LOC100776634 – oligopeptidase A in Glycine max [I1J4X9]

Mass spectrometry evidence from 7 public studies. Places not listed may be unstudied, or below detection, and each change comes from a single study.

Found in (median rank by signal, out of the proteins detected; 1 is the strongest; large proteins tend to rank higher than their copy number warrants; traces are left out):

• tofu: rank 96 of 1300 (1 study)
• alternative protein food: rank 380 of 4300 (1 study)
• miso (microbial community with Glycine max): rank 210 of 1200 (1 study)
• seed: rank 570 of 3500 (1 study)
• tempeh (microbial community with Glycine max): rank 410 of 1100 (1 study)
• leaf: rank 1500 of 4500 (2 studies, 190 to 2800)
• root: rank 1800 of 5500 (1 study)
• radicle: rank 1400 of 3100 (1 study)